SUZ12 – SUZ12 polycomb repressive complex 2 subunit, Chlorocebus sabaeus

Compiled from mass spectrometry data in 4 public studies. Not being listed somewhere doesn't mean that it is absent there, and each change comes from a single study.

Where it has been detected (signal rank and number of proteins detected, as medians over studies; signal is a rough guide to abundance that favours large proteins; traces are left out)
* Vero E6 cells; no. 1700 of 5100 (2 studies, 1400 to 2000)
* COS-7 cells; no. 2900 of 7900 (1 study)
* Vero E6 cells (Chlorocebus sabaeus with Severe acute respiratory syndrome coronavirus 2); no. 2200 of 4400 (3 studies, 1400 to 2800)